ZC3H18 Zinc finger CCCH-type containing 18 in Bos taurus

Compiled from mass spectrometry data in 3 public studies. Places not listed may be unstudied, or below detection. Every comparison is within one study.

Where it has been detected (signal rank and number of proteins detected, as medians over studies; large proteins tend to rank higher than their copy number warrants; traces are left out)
- MDBK cells (Bos taurus with Caprine alphaherpesvirus 1) | no. 1600 of 3100 (1 study)
- MDBK cells | no. 1700 of 3100 (1 study)
- testis | no. 2200 of 4400 (1 study)
- myoblasts | no. 2500 of 4800 (1 study)